Arabidopsis thaliana ACT4 Actin-4

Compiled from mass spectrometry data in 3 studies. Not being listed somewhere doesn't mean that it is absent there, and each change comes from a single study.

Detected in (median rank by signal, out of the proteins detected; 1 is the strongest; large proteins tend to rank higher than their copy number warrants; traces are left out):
mature pollen | no. 470 of 3700 (1 study)

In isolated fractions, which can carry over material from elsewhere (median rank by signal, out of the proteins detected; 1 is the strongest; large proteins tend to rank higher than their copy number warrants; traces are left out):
seedling, culture medium | no. 2 of 140 (1 study)
seedling-fungus co-culture, culture medium (Arabidopsis thaliana with Trichoderma harzianum) | no. 78 of 560 (1 study)
seed, monosomes | no. 610 of 5900 (1 study)
seed, polysomes | no. 1200 of 6400 (1 study)